Changes in amino acids and cationic metabolites during adipocyte differentiation of mouse 3T3-L1 cells

Control-siRNA 3T3-L1 mouse preadipocytes were compared before and 7 days after adipogenic induction with an IBMX, dexamethasone and insulin cocktail. Differentiating adipocytes reprogram amino acid use, for example by catabolising branched-chain amino acids to supply carbon for lipogenesis.

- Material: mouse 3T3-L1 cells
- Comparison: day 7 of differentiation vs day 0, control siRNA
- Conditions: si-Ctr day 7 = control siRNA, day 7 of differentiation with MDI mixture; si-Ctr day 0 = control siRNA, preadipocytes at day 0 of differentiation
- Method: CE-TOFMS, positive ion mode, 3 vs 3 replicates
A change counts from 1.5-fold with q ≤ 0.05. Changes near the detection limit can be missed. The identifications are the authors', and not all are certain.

Of 55 compounds compared, 7 were higher and 15 lower in “si-Ctr day 7” than in “si-Ctr day 0”.

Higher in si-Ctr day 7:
- Pyridoxine — 3.5x, 3/3 agree
- Glycerophosphocholine — 2.3x, 3/3 agree
- Glutamine — 1.9x, 3/3 agree
- 1-Methylnicotinamide — 1.8x, 3/3 agree
- Hydroxyproline — 1.7x, 3/3 agree
- beta-Alanine — 1.7x, 3/3 agree

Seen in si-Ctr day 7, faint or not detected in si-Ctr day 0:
- Argininosuccinic acid — 3/3 replicates

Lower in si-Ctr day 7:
- Proline — 6.1x, 3/3 agree
- Leucine — 2.7x, 3/3 agree
- Isoleucine — 2.6x, 3/3 agree
- Glutamic acid — 2.5x, 3/3 agree
- GABA — 2.3x, 3/3 agree
- Guanidoacetic acid — 2.2x, 3/3 agree
- Hypotaurine — 2.2x, 3/3 agree
- Thymidine — 2.1x, 3/3 agree
- Sarcosine — 2x, 3/3 agree
- Glutathione disulfide — 2x, 3/3 agree
- Carnosine — 1.9x, 3/3 agree
- Valine — 1.8x, 3/3 agree
- Phosphorylcholine — 1.6x, 3/3 agree
- Dimethylglycine — 1.5x, 3/3 agree

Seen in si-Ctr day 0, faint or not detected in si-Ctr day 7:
- Cysteine-glutathione disulfide — 3/3 replicates

Proline falls most strongly. Leucine, isoleucine and valine are also lower, consistent with greater branched-chain amino acid use by adipocytes. Glycerophosphocholine and glutamine rise.